== KLF5 co-immunoprecipitation versus control IgG in mouse E14 embryonic stem cells (1 to 225 of 451) ==

KLF5 is a Krüppel-like zinc-finger transcription factor that supports pluripotency in mouse embryonic stem cells and also acts in the trophectoderm lineage. Lysates of E14 embryonic stem cells were immunoprecipitated with an anti-KLF5 antibody or with non-specific IgG, and the bound proteins were identified by label-free mass spectrometry. Proteins enriched over the IgG control are candidate KLF5 partners, bound directly or through chromatin, RNA or larger complexes.

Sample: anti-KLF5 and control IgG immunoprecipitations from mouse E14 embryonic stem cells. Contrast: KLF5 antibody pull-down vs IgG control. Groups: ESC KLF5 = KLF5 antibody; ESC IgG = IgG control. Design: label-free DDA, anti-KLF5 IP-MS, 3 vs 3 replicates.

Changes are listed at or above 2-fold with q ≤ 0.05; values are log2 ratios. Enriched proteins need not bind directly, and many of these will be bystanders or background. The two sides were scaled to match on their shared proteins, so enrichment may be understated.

Of 934 proteins compared, 451 were enriched.

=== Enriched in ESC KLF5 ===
gene,name,log2 fold change,q
Rif1,Telomere-associated protein RIF1,+7.7,1e-05
Nsd1,"Histone-lysine N-methyltransferase, H3 lysine-36 specific",+6.8,1e-05
Zfp998,Zinc finger protein 998,+6.0,2e-05
Ppp1ca,Serine/threonine-protein phosphatase PP1-alpha catalytic subunit,+5.7,8e-06
Prkar2a,cAMP-dependent protein kinase type II-alpha regulatory subunit,+5.2,2e-05
Rpl35,Large ribosomal subunit protein uL29,+5.2,8e-05
Rpl17,Large ribosomal subunit protein uL22,+5.0,8e-06
Rpl32,Large ribosomal subunit protein eL32,+5.0,8e-05
Pnn,Pinin,+5.0,1e-05
Cdc42bpb,Serine/threonine-protein kinase MRCK beta,+5.0,5e-05
Mybbp1a,Myb-binding protein 1A,+4.6,7e-05
Rpl26,Large ribosomal subunit protein uL24,+4.6,1e-05
Rps9,Small ribosomal subunit protein uS4,+4.5,1e-05
Pml,Protein PML,+4.3,1e-05
Rps16,Small ribosomal subunit protein uS9,+4.3,1e-05
Rps25,Small ribosomal subunit protein eS25,+4.3,7e-05
Rpl7,Large ribosomal subunit protein uL30,+4.2,0.0001
Elavl1,ELAV-like protein 1,+4.2,1e-05
Rps3a,Small ribosomal subunit protein eS1,+4.1,1e-05
Rpl36,Large ribosomal subunit protein eL36,+4.1,1e-05
H1-2,Histone H1.2,+4.1,1e-05
Ranbp9,Ran-binding protein 9,+4.0,6e-05
Rrm2,Ribonucleoside-diphosphate reductase subunit M2,+3.8,0.0006
Rpl30,Large ribosomal subunit protein eL30,+3.8,5e-05
Sall4,Sal-like protein 4,+3.7,0.0001
Rpl19,Large ribosomal subunit protein eL19,+3.7,2e-05
Trip12,E3 ubiquitin-protein ligase TRIP12,+3.7,7e-05
Srrm2,Serine/arginine repetitive matrix protein 2,+3.7,0.0001
Rbmxl2,,+3.6,1e-05
Rpl10,Large ribosomal subunit protein uL16,+3.6,1e-05
Rpl5,Large ribosomal subunit protein uL18,+3.6,1e-05
Eif6,Eukaryotic translation initiation factor 6,+3.6,0.0001
Rpl21,Large ribosomal subunit protein eL21,+3.5,1e-05
Rpl4,Large ribosomal subunit protein uL4,+3.5,1e-05
Ddx21,Nucleolar RNA helicase 2,+3.5,0.0002
Rpl7a,Large ribosomal subunit protein eL8,+3.5,1e-05
Smarca5,SWI/SNF-related matrix-associated actin-dependent regulator of chromatin subfamily A member 5,+3.5,0.0006
Rps13,Small ribosomal subunit protein uS15,+3.4,1e-05
Smarca4,SWI/SNF-related matrix-associated actin-dependent regulator of chromatin subfamily A member 4,+3.4,3e-05
H1-5,Histone H1.5,+3.4,2e-05
Rpl18,Large ribosomal subunit protein eL18,+3.4,1e-05
Kif23,Kinesin-like protein KIF23,+3.4,0.0009
Rpl14,Large ribosomal subunit protein eL14,+3.4,9e-05
Safb,Scaffold attachment factor B1,+3.4,8e-05
Kdm1a,Lysine-specific histone demethylase 1A,+3.4,0.0001
Sf3a1,Splicing factor 3A subunit 1,+3.3,7e-05
Rpl34,Large ribosomal subunit protein eL34,+3.3,2e-05
Rpl6,Large ribosomal subunit protein eL6,+3.3,0.0001
Tra2b,Transformer-2 protein homolog beta,+3.2,0.0002
Rps20,Small ribosomal subunit protein uS10,+3.2,8e-05
Ssb,Lupus La protein homolog,+3.2,5e-05
Prrc2c,Protein PRRC2C,+3.2,0.002
Rnps1,RNA-binding protein with serine-rich domain 1,+3.1,6e-05
Igf2bp1,Insulin-like growth factor 2 mRNA-binding protein 1,+3.1,0.0001
Acin1,Apoptotic chromatin condensation inducer in the nucleus,+3.0,0.0002
H4c1,Histone H4,+3.0,1e-05
Rbmxl1/Rbmx,"RNA binding motif protein, X-linked-like-1",+3.0,5e-05
Rplp0,Large ribosomal subunit protein uL10,+2.9,2e-05
Edc4,Enhancer of mRNA-decapping protein 4,+2.9,0.0002
Rps8,Small ribosomal subunit protein eS8,+2.9,2e-05
Rpl23,Large ribosomal subunit protein uL14,+2.9,0.006
Rpl18a,Large ribosomal subunit protein eL20,+2.9,2e-05
Chd4,Chromodomain-helicase-DNA-binding protein 4,+2.8,0.0002
Cad,Multifunctional protein CAD,+2.8,3e-05
Rpl3,Large ribosomal subunit protein uL3,+2.7,2e-05
Rpl15,Large ribosomal subunit protein eL15,+2.7,0.01
Eif4a3,Eukaryotic initiation factor 4A-III,+2.7,0.0006
Rpl8,Large ribosomal subunit protein uL2,+2.7,0.0001
Ddx5,Probable ATP-dependent RNA helicase DDX5,+2.7,2e-05
Ddx17,Probable ATP-dependent RNA helicase DDX17,+2.7,7e-05
Rpl23a,Large ribosomal subunit protein uL23,+2.6,7e-05
Rpl12,Large ribosomal subunit protein uL11,+2.6,0.0009
Rpl13a,Large ribosomal subunit protein uL13,+2.6,7e-05
Csde1,Cold shock domain-containing protein E1,+2.6,0.0001
Rplp2,Large ribosomal subunit protein P2,+2.5,5e-05
Mdn1,Midasin,+2.5,0.003
Rps2,Small ribosomal subunit protein uS5,+2.5,0.0001
Dars1,"Aspartate--tRNA ligase, cytoplasmic",+2.5,0.02
Srsf5,Serine/arginine-rich splicing factor 5,+2.5,0.0003
Rps6,Small ribosomal subunit protein eS6,+2.5,0.0004
Raly,RNA-binding protein Raly,+2.5,7e-05
Thrap3,Thyroid hormone receptor-associated protein 3,+2.4,0.0001
Ftl1,Ferritin light chain 1,+2.4,0.003
Suz12,Polycomb protein Suz12,+2.4,0.0003
Sdha,"Succinate dehydrogenase [ubiquinone] flavoprotein subunit, mitochondrial",+2.4,0.0003
Rpl9,Large ribosomal subunit protein uL6,+2.4,0.0002
Vars1,Valine--tRNA ligase,+2.4,0.002
Trim28,Transcription intermediary factor 1-beta,+2.4,7e-05
Rpl28,Large ribosomal subunit protein eL28,+2.4,2e-05
Kif11,Kinesin-like protein KIF11,+2.4,0.002
Nob1,RNA-binding protein NOB1,+2.3,0.05
Hdac1,Histone deacetylase 1,+2.3,0.0003
Jade1,Protein Jade-1,+2.2,0.002
Rpl29,Large ribosomal subunit protein eL29,+2.2,0.0007
Pcm1,Pericentriolar material 1 protein,+2.2,0.02
H2bc4/H2bc9/H2bc14/…,Histone H2B type 1-C/E/G,+2.2,0.0009
Rps14,Small ribosomal subunit protein uS11,+2.2,5e-05
Rps24,Small ribosomal subunit protein eS24,+2.2,0.0007
Skp1,S-phase kinase-associated protein 1,+2.2,0.001
Strap,Serine-threonine kinase receptor-associated protein,+2.2,0.003
Rcc2,Protein RCC2,+2.2,0.004
Rps4x,Small ribosomal subunit protein eS4,+2.2,6e-05
Top2a,DNA topoisomerase 2-alpha,+2.1,0.0006
Rpl27,Large ribosomal subunit protein eL27,+2.1,0.0002
Rps5,Small ribosomal subunit protein uS7,+2.1,7e-05
Rbpj,Recombining binding protein suppressor of hairless,+2.1,0.01
Rpl27a,Large ribosomal subunit protein uL15,+2.1,0.0007
L1td1,LINE-1 type transposase domain-containing protein 1,+2.1,0.008
Exosc4,Exosome complex component RRP41,+2.1,0.002
Rtcb,RNA-splicing ligase RtcB homolog,+2.1,0.0009
Ruvbl1,RuvB-like 1,+2.0,0.0002
Rps27a/Ubc,Ubiquitin-ribosomal protein eS31 fusion protein,+2.0,0.0001

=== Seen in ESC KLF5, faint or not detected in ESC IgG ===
gene name,description,replicates detected
Klf5,Krueppel-like factor 5,3/3
Gripap1,GRIP1 associated protein 1,3/3
Zmym2,Zinc finger MYM-type protein 2,3/3
Ninl,Ninein-like protein,3/3
Alg13,UDP-N-acetylglucosamine transferase subunit ALG13,3/3
Nedd4,E3 ubiquitin-protein ligase NEDD4,3/3
Ehmt2,Histone-lysine N-methyltransferase EHMT2,3/3
Fbxw7,F-box/WD repeat-containing protein 7,3/3
Rpl10a,Large ribosomal subunit protein uL1,3/3
Ddx52,Probable ATP-dependent RNA helicase DDX52,3/3
Znrd2,Protein ZNRD2,3/3
Rpl39,Large ribosomal subunit protein eL39,3/3
Akap9,A-kinase anchor protein 9,3/3
Mga,MAX gene-associated protein,3/3
Wwp2,NEDD4-like E3 ubiquitin-protein ligase WWP2,3/3
Asf1a,Histone chaperone ASF1A,3/3
Tbc1d5,TBC1 domain family member 5,3/3
Rcor2,REST corepressor 2,3/3
Tp53bp1,TP53-binding protein 1,3/3
Mical3,[F-actin]-monooxygenase MICAL3,3/3
Usp9x,Ubiquitin carboxyl-terminal hydrolase 9X,3/3
Pgam5,"Serine/threonine-protein phosphatase PGAM5, mitochondrial",3/3
Adgre5,Adhesion G protein-coupled receptor E5,3/3
Nacc1,Nucleus accumbens-associated protein 1,3/3
Numa1,Nuclear mitotic apparatus protein 1,3/3
Blvra,Biliverdin reductase A,3/3
Myef2,Myelin expression factor 2,3/3
Znf24,Zinc finger protein 24,3/3
Yap1,Transcriptional coactivator YAP1,3/3
Sap18,Histone deacetylase complex subunit SAP18,3/3
Pcnt,Pericentrin,3/3
Rps15,Small ribosomal subunit protein uS19,3/3
Smarcc1,SWI/SNF complex subunit SMARCC1,3/3
Elavl2,ELAV-like protein 2,3/3
Fxr1,RNA-binding protein FXR1,3/3
Zcchc14,Zinc finger CCHC domain-containing protein 14,3/3
Nr0b1,Nuclear receptor subfamily 0 group B member 1,3/3
Homez,Homeobox and leucine zipper protein Homez,3/3
Racgap1,Rac GTPase-activating protein 1,3/3
Ptpn13,Tyrosine-protein phosphatase non-receptor type 13,3/3
Cdc5l,Cell division cycle 5-like protein,3/3
Tet2,Methylcytosine dioxygenase TET2,3/3
Leng8,Leukocyte receptor cluster member 8 homolog,3/3
Ehmt1,Histone-lysine N-methyltransferase EHMT1,3/3
H2ax/H2ac21,Histone H2AX,3/3
Dhx15,ATP-dependent RNA helicase DHX15,3/3
Itch,E3 ubiquitin-protein ligase Itchy,3/3
Rps29,Small ribosomal subunit protein uS14,3/3
Bola2,BolA-like protein 2,3/3
Trim71,E3 ubiquitin-protein ligase TRIM71,3/3
Hells,Lymphocyte-specific helicase,3/3
Tmcc1,Transmembrane and coiled-coil domains protein 1,3/3
Gls2,"Glutaminase liver isoform, mitochondrial",3/3
1810009A15Rik,Uncharacterized protein C11orf98 homolog,3/3
Nedd4l,E3 ubiquitin-protein ligase NEDD4-like,3/3
Zc3h10,Zinc finger CCCH domain-containing protein 10,3/3
Usp7,Ubiquitin carboxyl-terminal hydrolase 7,3/3
Alms1,Centrosome-associated protein ALMS1,3/3
Bclaf1,Bcl-2-associated transcription factor 1,3/3
Pop1,"Processing of precursor 1, ribonuclease P/MRP family, (S. cerevisiae)",3/3
Pbrm1,Protein polybromo-1,3/3
Rsl1d1,Ribosomal L1 domain-containing protein 1,3/3
Thoc1,THO complex subunit 1,3/3
Mideas,Mitotic deacetylase associated SANT domain protein,3/3
Lyar,Cell growth-regulating nucleolar protein,3/3
Foxp4,Forkhead box protein P4,3/3
Mtss1,Protein MTSS 1,3/3
Mycbp,c-Myc-binding protein,3/3
Pawr,PRKC apoptosis WT1 regulator protein,3/3
Trim33,E3 ubiquitin-protein ligase TRIM33,3/3
Ilf3,Interleukin enhancer-binding factor 3,3/3
Prpf3,U4/U6 small nuclear ribonucleoprotein Prp3,3/3
Khdrbs1,"KH domain-containing, RNA-binding, signal transduction-associated protein 1",3/3
Baz2a,Bromodomain adjacent to zinc finger domain protein 2A,3/3
Max,Protein max,3/3
Snrpf,Small nuclear ribonucleoprotein F,3/3
Rpl22l1,Ribosomal protein eL22-like 1,3/3
Dnajc7,DnaJ homolog subfamily C member 7,3/3
Tead1,Transcriptional enhancer factor TEF-1,3/3
Mipol1,Mirror-image polydactyly gene 1 protein homolog,3/3
FAM120A,Constitutive coactivator of PPAR-gamma-like protein 1,3/3
Gnl3,Guanine nucleotide-binding protein-like 3,3/3
Fyttd1,UAP56-interacting factor,3/3
Mcm6,DNA replication licensing factor MCM6,3/3
Ctcf,Transcriptional repressor CTCF,3/3
Strn,Striatin,3/3
Wdtc1,WD and tetratricopeptide repeats protein 1,3/3
Bckdhb,"2-oxoisovalerate dehydrogenase subunit beta, mitochondrial",3/3
Sin3a,Paired amphipathic helix protein Sin3a,3/3
Plaa,Phospholipase A-2-activating protein,3/3
Rbm14,RNA-binding protein 14,3/3
Polr2b,DNA-directed RNA polymerase II subunit RPB2,3/3
Dnttip1,Deoxynucleotidyltransferase terminal-interacting protein 1,3/3
Sf3b2,Splicing factor 3B subunit 2,3/3
Cdk5rap2,CDK5 regulatory subunit-associated protein 2,3/3
Tsc2,Tuberin,3/3
Nop56,Nucleolar protein 56,3/3
Nxf1,Nuclear RNA export factor 1,3/3
Srsf9,Serine/arginine-rich splicing factor 9,3/3
Zc3h14,Zinc finger CCCH domain-containing protein 14,3/3
Vps35,Vacuolar protein sorting-associated protein 35,3/3
Prpf40a,Pre-mRNA-processing factor 40 homolog A,3/3
Rbm33,RNA-binding protein 33,3/3
Ubr5,E3 ubiquitin-protein ligase UBR5,3/3
Hnrnpr,Heterogeneous nuclear ribonucleoprotein Q,3/3
Ppfibp2,Liprin-beta-2,3/3
Pogz,Pogo transposable element with ZNF domain,3/3
Znf318,Zinc finger protein 318,3/3
Ybx3,Y-box-binding protein 3,3/3
Larp7,La-related protein 7,3/3
Bcas2,Pre-mRNA-splicing factor SPF27,3/3
Thoc6,THO complex subunit 6 homolog,3/3
Maged1,Melanoma-associated antigen D1,3/3

Besides KLF5 itself, the enriched set includes chromatin regulators known in embryonic stem cells, such as SALL4, ZMYM2, the methyltransferases EHMT2 and NSD1, RIF1, and the PRC1.6 components PCGF6 and L3MBTL2. Many ribosomal proteins and RNA-binding proteins (DDX5, ELAVL1, SRRM2, TRA2B) are also enriched. These often co-purify nonspecifically or through RNA bridging, so they should not be read as direct KLF5 binders.